**TG 18:1_18:1_20:5**

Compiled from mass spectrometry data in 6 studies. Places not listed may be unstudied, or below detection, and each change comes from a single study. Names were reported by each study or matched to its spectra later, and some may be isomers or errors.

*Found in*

  bone (Homo sapiens); 1 study
  HCT116 spheroids (Homo sapiens); 1 study
  HT-29 spheroids (Homo sapiens); 1 study
  blood plasma (Homo sapiens); 1 study
  feces (Mus musculus); 1 study
  lung (Mus musculus); 1 study
  lung (Mus musculus with Mycobacterium tuberculosis); 1 study
  mPDAC1 cells (Mus musculus); 1 study
  pancreatic cancer cells (Mus musculus); 1 study

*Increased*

  cerulenin (IC50, 48 h) vs control [human HCT 116 colorectal cancer spheroids]: 1.6x (n=5)
  tung oil-BSA vs fatty acid-free BSA, cells in TIFM [mouse mPDAC1 pancreatic cancer cells cultured in TIFM (tumor interstitial fluid medium)]: 1.6x (n=3)

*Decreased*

  12 weeks after Mycobacterium tuberculosis infection vs uninfected [lung of adult female BALB/c mice]: 1.7x (n=5)
  lipid-depleted vs lipid-replete serum, in RPMI [KrasG12D; Trp53-null mouse pancreatic ductal adenocarcinoma cells (mPDAC1) cultured in RPMI-1640]: 3.6x (n=3)
  lipid-depleted vs lipid-replete serum, in TIFM [KrasG12D; Trp53-null mouse pancreatic ductal adenocarcinoma cells (mPDAC1) cultured in TIFM]: 5.6x (n=3)
  lipid-depleted vs lipid-replete serum, in TIFM + arginine [KrasG12D; Trp53-null mouse pancreatic ductal adenocarcinoma cells (mPDAC1) cultured in TIFM supplemented with 1.149 mM arginine]: 2.2x (n=3)